Title: Equus caballus ME3 malic enzyme 3, NADP(+)-dependent, mitochondrial

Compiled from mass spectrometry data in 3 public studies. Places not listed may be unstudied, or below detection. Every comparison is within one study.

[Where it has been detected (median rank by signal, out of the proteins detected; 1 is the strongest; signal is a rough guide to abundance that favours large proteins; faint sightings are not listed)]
left ventricle: rank 250 of 3600 (2 studies, 210 to 290)
right ventricle: rank 310 of 4600 (1 study)
right atrium: rank 300 of 3900 (2 studies, 260 to 340)
left atrium: rank 270 of 3100 (3 studies, 190 to 340)